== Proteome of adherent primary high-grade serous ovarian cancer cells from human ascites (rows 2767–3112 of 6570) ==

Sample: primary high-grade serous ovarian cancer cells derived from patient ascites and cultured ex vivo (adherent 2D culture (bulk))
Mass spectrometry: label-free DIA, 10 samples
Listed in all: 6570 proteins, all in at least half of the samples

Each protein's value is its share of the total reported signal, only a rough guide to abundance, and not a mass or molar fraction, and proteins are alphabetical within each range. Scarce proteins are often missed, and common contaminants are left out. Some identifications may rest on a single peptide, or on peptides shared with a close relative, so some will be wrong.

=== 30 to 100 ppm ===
gene,accession,description
AAR2,Q9Y312,Protein AAR2 homolog
AASDHPPT,Q9NRN7,L-aminoadipate-semialdehyde dehydrogenase-phosphopantetheinyl transferase
ABCA6,Q8N139,ATP-binding cassette sub-family A member 6
ABCC1,P33527,Multidrug resistance-associated protein 1
ABHD16A,O95870,Phosphatidylserine lipase ABHD16A
AIDA,Q96BJ3,"Axin interactor, dorsalization-associated protein"
ALG12,Q9BV10,"Dol-P-Man:Man(7)GlcNAc(2)-PP-Dol alpha-1,6-mannosyltransferase"
AMPD3,Q01432,AMP deaminase 3
ANP32E,Q9BTT0,Acidic leucine-rich nuclear phosphoprotein 32 family member E
AOX1,Q06278,Aldehyde oxidase
AP1S1,P61966,AP-1 complex subunit sigma-1A
ARFGEF1,Q9Y6D6,Brefeldin A-inhibited guanine nucleotide-exchange protein 1
ARMC10,Q8N2F6,Armadillo repeat-containing protein 10
ARPP19,P56211,cAMP-regulated phosphoprotein 19
ASCC3,Q8N3C0,Activating signal cointegrator 1 complex subunit 3
ASDURF,L0R819,ASNSD1 upstream open reading frame protein
ASL,P04424,Argininosuccinate lyase
ATG16L1,Q676U5,Autophagy-related protein 16-1
ATG3,Q9NT62,Ubiquitin-like-conjugating enzyme ATG3
ATP6AP2,O75787,Renin receptor
B3GLCT,Q6Y288,"Beta-1,3-glucosyltransferase"
BACC1,Q8IXM2,BPTF-associated chromatin complex component 1
BCAR1,P56945,Breast cancer anti-estrogen resistance protein 1
BID,P55957,BH3-interacting domain death agonist
BMS1,Q14692,Ribosome biogenesis protein BMS1 homolog
BOP1,Q14137,Ribosome biogenesis protein BOP1
BROX,Q5VW32,BRO1 domain-containing protein BROX
C11orf68,Q9H3H3,UPF0696 protein C11orf68
C19orf25,Q9UFG5,UPF0449 protein C19orf25
C1GALT1,Q9NS00,Glycoprotein-N-acetylgalactosamine 3-beta-galactosyltransferase 1
C6orf120,Q7Z4R8,UPF0669 protein C6orf120
C6orf47,O95873,Uncharacterized protein C6orf47
CARM1,Q86X55,Histone-arginine methyltransferase CARM1
CASK,O14936,Peripheral plasma membrane protein CASK
CAV2,P51636,Caveolin-2
CCDC25,Q86WR0,Coiled-coil domain-containing protein 25
CCNA2,P20248,Cyclin-A2
CD99,P14209,CD99 antigen
CDC16,Q13042,Cell division cycle protein 16 homolog
CDK5RAP3,Q96JB5,CDK5 regulatory subunit-associated protein 3
CELF1,Q92879,CUGBP Elav-like family member 1
CGN,Q9P2M7,Cingulin
CHLSN,Q9BRJ6,Protein cholesin
CHMP6,Q96FZ7,Charged multivesicular body protein 6
CHORDC1,Q9UHD1,Cysteine and histidine-rich domain-containing protein 1
CLIP1,P30622,CAP-Gly domain-containing linker protein 1
CMIP,Q8IY22,C-Maf-inducing protein
CMTR2,Q8IYT2,Cap-specific mRNA (nucleoside-2'-O-)-methyltransferase 2
CNOT3,O75175,CCR4-NOT transcription complex subunit 3
COA3,Q9Y2R0,"Cytochrome c oxidase assembly factor 3 homolog, mitochondrial"
COA4,Q9NYJ1,"Cytochrome c oxidase assembly factor 4 homolog, mitochondrial"
COASY,Q13057,Bifunctional coenzyme A synthase
COL5A2,P05997,Collagen alpha-2(V) chain
COL6A2,P12110,Collagen alpha-2(VI) chain
COMMD2,Q86X83,COMM domain-containing protein 2
COMMD4,Q9H0A8,COMM domain-containing protein 4
COX17,Q14061,Cytochrome c oxidase copper chaperone
CPSF7,Q8N684,Cleavage and polyadenylation specificity factor subunit 7
CRNKL1,Q9BZJ0,Crooked neck-like protein 1
CRYZL1,O95825,Quinone oxidoreductase-like protein 1
CSNK1D,P48730,Casein kinase I isoform delta
CTDNEP1,O95476,CTD nuclear envelope phosphatase 1
CTPS2,Q9NRF8,CTP synthase 2
CTTNBP2NL,Q9P2B4,CTTNBP2 N-terminal-like protein
CUL5,Q93034,Cullin-5
CXCL12,P48061,Stromal cell-derived factor 1
DAPK1,P53355,Death-associated protein kinase 1
DBT,P11182,"Lipoamide acyltransferase component of branched-chain alpha-keto acid dehydrogenase complex, mitochondrial"
DCAF13,Q9NV06,DDB1- and CUL4-associated factor 13
DCTN5,Q9BTE1,Dynactin subunit 5
DDX41,Q9UJV9,Probable ATP-dependent RNA helicase DDX41
DDX47,Q9H0S4,Probable ATP-dependent RNA helicase DDX47
DDX52,Q9Y2R4,Probable ATP-dependent RNA helicase DDX52
DECR2,Q9NUI1,"Peroxisomal 2,4-dienoyl-CoA reductase [(3E)-enoyl-CoA-producing]"
DEGS1,O15121,Sphingolipid delta(4)-desaturase DES1
DENND10,Q8TCE6,DENN domain-containing protein 10
DENND4C,Q5VZ89,DENN domain-containing protein 4C
DIMT1,Q9UNQ2,Dimethyladenosine transferase
DNAJC7,Q99615,DnaJ homolog subfamily C member 7
DOCK5,Q9H7D0,Dedicator of cytokinesis protein 5
DTD1,Q8TEA8,D-aminoacyl-tRNA deacylase 1
EHHADH,Q08426,Peroxisomal bifunctional enzyme
EIF2B2,P49770,Translation initiation factor eIF2B subunit beta
ELP3,Q9H9T3,Elongator complex protein 3
ENO2,P09104,Gamma-enolase
ENOPH1,Q9UHY7,Enolase-phosphatase E1
ENY2,Q9NPA8,Transcription and mRNA export factor ENY2
EPB41L1,Q9H4G0,Band 4.1-like protein 1
EPHX2,P34913,Bifunctional epoxide hydrolase 2
EPM2AIP1,Q7L775,EPM2A-interacting protein 1
ERAP2,Q6P179,Endoplasmic reticulum aminopeptidase 2
ERBIN,Q96RT1,Erbin
ERI1,Q8IV48,3'-5' exoribonuclease 1
ERMP1,Q7Z2K6,Endoplasmic reticulum metallopeptidase 1
EXOC5,O00471,Exocyst complex component 5
FBXO30,Q8TB52,F-box only protein 30
FECH,P22830,"Ferrochelatase, mitochondrial"
FLAD1,Q8NFF5,FAD synthase
FMR1,Q06787,Fragile X messenger ribonucleoprotein 1
FNDC3B,Q53EP0,Fibronectin type III domain-containing protein 3B
FRYL,O94915,Protein furry homolog-like
FYTTD1,Q96QD9,UAP56-interacting factor
GAK,O14976,Cyclin-G-associated kinase
GALNT3,Q14435,Polypeptide N-acetylgalactosaminyltransferase 3
GBP2,P32456,Guanylate-binding protein 2
GIPC1,O14908,PDZ domain-containing protein GIPC1
GLRX5,Q86SX6,"Glutaredoxin-related protein 5, mitochondrial"
GOLGA3,Q08378,Golgin subfamily A member 3
GPR108,Q9NPR9,Protein GPR108
GRSF1,Q12849,G-rich sequence factor 1
GRWD1,Q9BQ67,Glutamate-rich WD repeat-containing protein 1
GSK3B,P49841,Glycogen synthase kinase-3 beta
H1-10,Q92522,Histone H1.10
HCCS,P53701,Holocytochrome c-type synthase
HDHD5,Q9BXW7,Haloacid dehalogenase-like hydrolase domain-containing 5
HSPB7,Q9UBY9,Heat shock protein beta-7
HYPK,Q9NX55,Huntingtin-interacting protein K
IAH1,Q2TAA2,Isoamyl acetate-hydrolyzing esterase 1 homolog
IFT27,Q9BW83,Intraflagellar transport protein 27 homolog
INPPL1,O15357,"Phosphatidylinositol 3,4,5-trisphosphate 5-phosphatase 2"
INTS6L,Q5JSJ4,Integrator complex subunit 6-like
IRF9,Q00978,Interferon regulatory factor 9
ITFG1,Q8TB96,T-cell immunomodulatory protein
ITPKA,P23677,Inositol-trisphosphate 3-kinase A
JAK1,P23458,Tyrosine-protein kinase JAK1
KLC4,Q9NSK0,Kinesin light chain 4
LAMA3,Q16787,Laminin subunit alpha-3
LCLAT1,Q6UWP7,Lysocardiolipin acyltransferase 1
LEMD3,Q9Y2U8,Inner nuclear membrane protein Man1
LIMS1,P48059,LIM and senescent cell antigen-like-containing domain protein 1
LLGL1,Q15334,Lethal(2) giant larvae protein homolog 1
LRP10,Q7Z4F1,Low-density lipoprotein receptor-related protein 10
LRRK2,Q5S007,Leucine-rich repeat serine/threonine-protein kinase 2
LSG1,Q9H089,Large subunit GTPase 1 homolog
LSM7,Q9UK45,U6 snRNA-associated Sm-like protein LSm7
LUC7L,Q9NQ29,Putative RNA-binding protein Luc7-like 1
MAGED1,Q9Y5V3,Melanoma-associated antigen D1
MAK16,Q9BXY0,Protein MAK16 homolog
MAP1LC3A,Q9H492,Microtubule-associated protein 1 light chain 3 alpha
MAPKAPK3,Q16644,MAP kinase-activated protein kinase 3
MARCHF5,Q9NX47,E3 ubiquitin-protein ligase MARCHF5
MBD2,Q9UBB5,Methyl-CpG-binding domain protein 2
MCM3,P25205,DNA replication licensing factor MCM3
MEA1,Q16626,Male-enhanced antigen 1
MED19,A0JLT2,Mediator of RNA polymerase II transcription subunit 19
METTL26,Q96S19,Methyltransferase-like 26
MFN2,O95140,Mitofusin-2
MICOS13,Q5XKP0,MICOS complex subunit MIC13
MIEN1,Q9BRT3,Migration and invasion enhancer 1
MIPEP,Q99797,Mitochondrial intermediate peptidase
MISP,Q8IVT2,Mitotic interactor and substrate of PLK1
MLLT1,Q03111,Protein ENL
MOB2,Q70IA6,MOB kinase activator 2
MON2,Q7Z3U7,Protein MON2 homolog
MRGBP,Q9NV56,MRG/MORF4L-binding protein
MRPL13,Q9BYD1,Large ribosomal subunit protein uL13m
MRPL21,Q7Z2W9,Large ribosomal subunit protein bL21m
MRPL42,Q9Y6G3,Large ribosomal subunit protein mL42
MRPL47,Q9HD33,Large ribosomal subunit protein uL29m
MRPL55,Q7Z7F7,Large ribosomal subunit protein mL55
MRPS12,O15235,Small ribosomal subunit protein uS12m
MRPS33,Q9Y291,Small ribosomal subunit protein mS33
MRPS5,P82675,Small ribosomal subunit protein uS5m
MSLN,Q13421,Mesothelin
MTA3,Q9BTC8,Metastasis-associated protein MTA3
MTFP1,Q9UDX5,Mitochondrial fission process protein 1
MTFR1L,Q9H019,Mitochondrial fission regulator 1-like
MTR,Q99707,Methionine synthase
MTSS2,Q765P7,Protein MTSS 2
MYEF2,Q9P2K5,Myelin expression factor 2
MYO1E,Q12965,Unconventional myosin-Ie
MYO5A,Q9Y4I1,Unconventional myosin-Va
MZT2B,Q6NZ67,Mitotic-spindle organizing protein 2B
NAGLU,P54802,Alpha-N-acetylglucosaminidase
NCBP3,Q53F19,Nuclear cap-binding protein subunit 3
NDUFB1,O75438,NADH dehydrogenase [ubiquinone] 1 beta subcomplex subunit 1
NIF3L1,Q9GZT8,NIF3-like protein 1
NIFK,Q9BYG3,MKI67 FHA domain-interacting nucleolar phosphoprotein
NLRP7,Q8WX94,"NACHT, LRR and PYD domains-containing protein 7"
NMRK1,Q9NWW6,Nicotinamide riboside kinase 1
NOL6,Q9H6R4,Nucleolar protein 6
NOP53,Q9NZM5,Ribosome biogenesis protein NOP53
NRBP1,Q9UHY1,Nuclear receptor-binding protein
NRBP2,Q9NSY0,Nuclear receptor-binding protein 2
NUDCD2,Q8WVJ2,NudC domain-containing protein 2
NUDT2,P50583,Bis(5'-nucleosyl)-tetraphosphatase [asymmetrical]
NUMA1,Q14980,Nuclear mitotic apparatus protein 1
NUMB,P49757,Protein numb homolog
NUP58,Q9BVL2,Nucleoporin p58/p45
NXN,Q6DKJ4,Nucleoredoxin
OS9,Q13438,Protein OS-9
OSBPL3,Q9H4L5,Oxysterol-binding protein-related protein 3
OSTC,Q9NRP0,Oligosaccharyltransferase complex subunit OSTC
P3H2,Q8IVL5,Prolyl 3-hydroxylase 2
P3H4,Q92791,Endoplasmic reticulum protein SC65
PAM16,Q9Y3D7,Mitochondrial import inner membrane translocase subunit TIM16
PARP9,Q8IXQ6,Protein mono-ADP-ribosyltransferase PARP9
PATL1,Q86TB9,Protein PAT1 homolog 1
PAXX,Q9BUH6,Protein PAXX
PCCB,P05166,"Propionyl-CoA carboxylase beta chain, mitochondrial"
PCNP,Q8WW12,PEST proteolytic signal-containing nuclear protein
PCYT2,Q99447,Ethanolamine-phosphate cytidylyltransferase
PDE6D,O43924,"Retinal rod rhodopsin-sensitive cGMP 3',5'-cyclic phosphodiesterase subunit delta"
PDK3,Q15120,"[Pyruvate dehydrogenase (acetyl-transferring)] kinase isozyme 3, mitochondrial"
PDLIM2,Q96JY6,PDZ and LIM domain protein 2
PDXDC1,Q6P996,Pyridoxal-dependent decarboxylase domain-containing protein 1
PFKFB3,Q16875,"6-phosphofructo-2-kinase/fructose-2,6-bisphosphatase 3"
PHF5A,Q7RTV0,PHD finger-like domain-containing protein 5A
PHF6,Q8IWS0,PHD finger protein 6
PHKB,Q93100,Phosphorylase b kinase regulatory subunit beta
PIGK,Q92643,GPI-anchor transamidase
PLCB3,Q01970,"1-phosphatidylinositol 4,5-bisphosphate phosphodiesterase beta-3"
POGLUT1,Q8NBL1,Protein O-glucosyltransferase 1
POGLUT2,Q6UW63,Protein O-glucosyltransferase 2
POLDIP3,Q9BY77,Polymerase delta-interacting protein 3
POLR2C,P19387,DNA-directed RNA polymerase II subunit RPB3
POLR2J,P52435,DNA-directed RNA polymerase II subunit RPB11-a
POP1,Q99575,Ribonucleases P/MRP protein subunit POP1
PPCDC,Q96CD2,Phosphopantothenoylcysteine decarboxylase
PPFIA1,Q13136,Liprin-alpha-1
PPIL1,Q9Y3C6,Peptidyl-prolyl cis-trans isomerase-like 1
PRKCA,P17252,Protein kinase C alpha type
PSPH,P78330,Phosphoserine phosphatase
PTDSS2,Q9BVG9,Phosphatidylserine synthase 2
PTGES,O14684,Prostaglandin E synthase
PTGFRN,Q9P2B2,Prostaglandin F2 receptor negative regulator
PTPRF,P10586,Receptor-type tyrosine-protein phosphatase F
PURB,Q96QR8,Transcriptional regulator protein Pur-beta
PYCR2,Q96C36,Pyrroline-5-carboxylate reductase 2
RAB12,Q6IQ22,Ras-related protein Rab-12
RAB3A,P20336,Ras-related protein Rab-3A
RAB6C,Q9H0N0,Ras-related protein Rab-6C
RABEP2,Q9H5N1,Rab GTPase-binding effector protein 2
RABGGTA,Q92696,Geranylgeranyl transferase type-2 subunit alpha
RAD23A,P54725,UV excision repair protein RAD23 homolog A
RAMAC,Q9BTL3,RNA guanine-N7 methyltransferase activating subunit
RANBP9,Q96S59,Ran-binding protein 9
RBBP9,O75884,Serine hydrolase RBBP9
RBFOX2,O43251,RNA binding protein fox-1 homolog 2
RBM3,P98179,RNA-binding protein 3
RBM42,Q9BTD8,RNA-binding protein 42
RBM47,A0AV96,RNA-binding protein 47
RBMXL1,Q96E39,"RNA binding motif protein, X-linked-like-1"
RBPMS,Q93062,RNA-binding protein with multiple splicing
RDH14,Q9HBH5,Retinol dehydrogenase 14
RFC4,P35249,Replication factor C subunit 4
RIMOC1,A6NDU8,RAB7A-interacting MON1-CCZ1 complex subunit 1
RNASET2,O00584,Ribonuclease T2
RNF13,O43567,E3 ubiquitin-protein ligase RNF13
RNF14,Q9UBS8,E3 ubiquitin-protein ligase RNF14
RNF40,O75150,E3 ubiquitin-protein ligase BRE1B
RPF1,Q9H9Y2,Ribosome production factor 1
RPF2,Q9H7B2,Ribosome production factor 2 homolog
RPL36AL,Q969Q0,Ribosomal protein eL42-like
RRM1,P23921,Ribonucleoside-diphosphate reductase large subunit
RRM2,P31350,Ribonucleoside-diphosphate reductase subunit M2
RRP15,Q9Y3B9,RRP15-like protein
RTL8C,A6ZKI3,Retrotransposon Gag-like protein 8C
RUFY2,Q8WXA3,RUN and FYVE domain-containing protein 2
RYR3,Q15413,Ryanodine receptor 3
SCRIB,Q14160,Protein scribble homolog
SCYL2,Q6P3W7,SCY1-like protein 2
SDSL,Q96GA7,Serine dehydratase-like
SEC16A,O15027,Protein transport protein Sec16A
SEC24A,O95486,Protein transport protein Sec24A
SEL1L3,Q68CR1,Protein sel-1 homolog 3
SELENOI,Q9C0D9,Ethanolaminephosphotransferase 1
SF3B4,Q15427,Splicing factor 3B subunit 4
SH3GLB2,Q9NR46,Endophilin-B2
SH3PXD2A,Q5TCZ1,SH3 and PX domain-containing protein 2A
SHC1,P29353,SHC-transforming protein 1
SLC12A4,Q9UP95,Solute carrier family 12 member 4
SLC12A9,Q9BXP2,Solute carrier family 12 member 9
SLC27A4,Q6P1M0,Long-chain fatty acid transport protein 4
SLC30A7,Q8NEW0,Zinc transporter 7
SLC39A8,Q9C0K1,Metal cation symporter ZIP8
SLPI,P03973,Antileukoproteinase
SMARCA5,O60264,SWI/SNF-related matrix-associated actin-dependent regulator of chromatin subfamily A member 5
SMARCC2,Q8TAQ2,SWI/SNF complex subunit SMARCC2
SMC3,Q9UQE7,Structural maintenance of chromosomes protein 3
SMPD1,P17405,Sphingomyelin phosphodiesterase
SMPDL3A,Q92484,Cyclic GMP-AMP phosphodiesterase SMPDL3A
SPOCK2,Q92563,Testican-2
SPRYD4,Q8WW59,SPRY domain-containing protein 4
SSU72,Q9NP77,RNA polymerase II subunit A C-terminal domain phosphatase SSU72
ST3GAL5,Q9UNP4,"Lactosylceramide alpha-2,3-sialyltransferase"
STING1,Q86WV6,Stimulator of interferon genes protein
STK39,Q9UEW8,STE20/SPS1-related proline-alanine-rich protein kinase
STON1,Q9Y6Q2,Stonin-1
STX17,P56962,Syntaxin-17
SUPT4H1,P63272,Transcription elongation factor SPT4
SURF6,O75683,Surfeit locus protein 6
SWAP70,Q9UH65,Switch-associated protein 70
SYNC,Q9H7C4,Syncoilin
SYNE1,Q8NF91,Nesprin-1
SYNJ2BP,P57105,Synaptojanin-2-binding protein
TBC1D17,Q9HA65,TBC1 domain family member 17
THOC2,Q8NI27,THO complex subunit 2
THUMPD1,Q9NXG2,THUMP domain-containing protein 1
TIMM22,Q9Y584,Mitochondrial import inner membrane translocase subunit Tim22
TIMM8B,Q9Y5J9,Mitochondrial import inner membrane translocase subunit Tim8 B
TMEM205,Q6UW68,Transmembrane protein 205
TMEM263,Q8WUH6,Transmembrane protein 263
TMUB1,Q9BVT8,Transmembrane and ubiquitin-like domain-containing protein 1
TOM1L1,O75674,TOM1-like protein 1
TOMM34,Q15785,Mitochondrial import receptor subunit TOM34
TOMM7,Q9P0U1,Mitochondrial import receptor subunit TOM7 homolog
TPD52L1,Q16890,Tumor protein D53
TPRG1L,Q5T0D9,Tumor protein p63-regulated gene 1-like protein
TRANK1,O15050,TPR and ankyrin repeat-containing protein 1
TRAPPC1,Q9Y5R8,Trafficking protein particle complex subunit 1
TRAPPC2/TRAPPC2B,P0DI81,Trafficking protein particle complex subunit 2
TRIAP1,O43715,TP53-regulated inhibitor of apoptosis 1
TRIP11,Q15643,Thyroid receptor-interacting protein 11
TSNAX,Q99598,Translin-associated protein X
TXLNA,P40222,Alpha-taxilin
UBAC2,Q8NBM4,Ubiquitin-associated domain-containing protein 2
UBAP1,Q9NZ09,Ubiquitin-associated protein 1
UBE2J1,Q9Y385,Ubiquitin-conjugating enzyme E2 J1
UBE2J2,Q8N2K1,Ubiquitin-conjugating enzyme E2 J2
UBE2Z,Q9H832,Ubiquitin-conjugating enzyme E2 Z
UBFD1,O14562,Ubiquitin domain-containing protein UBFD1
UBTF,P17480,Nucleolar transcription factor 1
UCHL5,Q9Y5K5,Ubiquitin carboxyl-terminal hydrolase isozyme L5
UNC5D,Q6UXZ4,Netrin receptor UNC5D
UQCR11,O14957,Cytochrome b-c1 complex subunit 10
VAC14,Q08AM6,Protein VAC14 homolog
VPS18,Q9P253,Vacuolar protein sorting-associated protein 18 homolog
VPS33B,Q9H267,Vacuolar protein sorting-associated protein 33B
VPS37A,Q8NEZ2,Vacuolar protein sorting-associated protein 37A
VTI1A,Q96AJ9,Vesicle transport through interaction with t-SNAREs homolog 1A
VTI1B,Q9UEU0,Vesicle transport through interaction with t-SNAREs homolog 1B
VWA8,A3KMH1,von Willebrand factor A domain-containing protein 8
WASHC5,Q12768,WASH complex subunit 5
WDR12,Q9GZL7,Ribosome biogenesis protein WDR12
WDR36,Q8NI36,WD repeat-containing protein 36
WDR44,Q5JSH3,WD repeat-containing protein 44
WDR82,Q6UXN9,WD repeat-containing protein 82
WIPI2,Q9Y4P8,WD repeat domain phosphoinositide-interacting protein 2
WNK1,Q9H4A3,Serine/threonine-protein kinase WNK1
XPO4,Q9C0E2,Exportin-4
YAP1,P46937,Transcriptional coactivator YAP1
YTHDF2,Q9Y5A9,YTH domain-containing family protein 2
ZFYVE9,O95405,Zinc finger FYVE domain-containing protein 9
ZNF207,O43670,BUB3-interacting and GLEBS motif-containing protein ZNF207
ZNF706,Q9Y5V0,Zinc finger protein 706